== GSTU20 (Glutathione S-transferase U20) in Arabidopsis thaliana ==

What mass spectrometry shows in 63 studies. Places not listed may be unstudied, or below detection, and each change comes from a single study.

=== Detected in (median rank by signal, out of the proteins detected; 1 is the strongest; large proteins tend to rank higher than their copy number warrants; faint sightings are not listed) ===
whole plant: no. 200 of 4600 (5 studies, 73 to 940)
shoot: no. 220 of 4400 (5 studies, 160 to 420)
dry seed: no. 190 of 2800 (1 study)
seed: no. 160 of 1400 (3 studies, 150 to 200)
rosette: no. 250 of 3100 (4 studies, 160 to 310)
seedling: no. 270 of 3800 (20 studies, middle half 140 to 460)
leaf: no. 290 of 2300 (16 studies, middle half 220 to 460)
seedling (Arabidopsis thaliana with Actinacidiphila bryophytorum): no. 540 of 2400 (1 study)
seedling (Arabidopsis thaliana with Actinacidiphila cocklensis): no. 570 of 2400 (1 study)
leaf epidermis: no. 900 of 3700 (1 study)
root: no. 1200 of 5700 (6 studies, 400 to 2800)
leaf epidermis (Arabidopsis thaliana with Fusarium graminearum): no. 1200 of 3600 (1 study)

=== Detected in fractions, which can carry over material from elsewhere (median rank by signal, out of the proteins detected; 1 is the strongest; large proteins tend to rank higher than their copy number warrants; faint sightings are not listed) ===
leaf, soluble fraction: no. 90 of 2000 (2 studies, 74 to 110)
seed, monosomes: no. 270 of 6300 (1 study)
hypocotyl, cytosol: no. 380 of 2900 (1 study)
hypocotyl, membranes: no. 240 of 910 (1 study)
chloroplasts: no. 490 of 3700 (1 study)
seed, polysomes: no. 620 of 5300 (1 study)
leaf apoplast, apoplastic fluid (Arabidopsis thaliana with Albugo laibachii): no. 460 of 2000 (1 study)
leaf apoplast, apoplastic fluid (Arabidopsis thaliana with Albugo candida): no. 510 of 2000 (1 study)
leaf apoplast, apoplastic fluid: no. 490 of 1800 (1 study)
leaf, membranes: no. 690 of 2600 (1 study)

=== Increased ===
Cvi-0 vs Col-0, imbibed seeds, monosomal fraction [seeds of Arabidopsis thaliana accession Cvi-0 vs seeds of Arabidopsis thaliana accession Col-0]: 3.3x (n=3)
Cvi-0 vs Col-0, imbibed seeds, polysomal fraction [seeds of Arabidopsis thaliana accession Cvi-0 vs seeds of Arabidopsis thaliana accession Col-0]: 2.3x (n=3)
96 h white light vs 0 h (etiolated) [whole seedlings of Arabidopsis thaliana Col-0 grown 3 days in the dark]: 2.1x (n=3)
ctu2 mutant vs wild type [shoots of 15-day-old Arabidopsis thaliana seedlings]: 1.5x (n=6)

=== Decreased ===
48 h vs 26 h after imbibition [seeds of Arabidopsis thaliana Col-0]: 1.5x (n=3)
var1-1 mutant vs wild type, under cold stress at 12 °C [whole Arabidopsis thaliana plants]: 3.7x (n=3)

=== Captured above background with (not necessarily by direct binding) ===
Turbo-FMT pull-down vs Turbo-YFP pull-down [streptavidin pull-downs of biotinylated proteins from Arabidopsis thaliana seedlings]: 3x (n=3)

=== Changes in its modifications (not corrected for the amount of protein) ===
K204 ubiquitination (K-ε-GG) (Q8L7C9): dexamethasone (10 µM, 6 h, VND7 induction) vs mock, in VND7-VP16-GR line [10-day-old Arabidopsis thaliana seedlings]: quantified only in VND7 mock (n=4)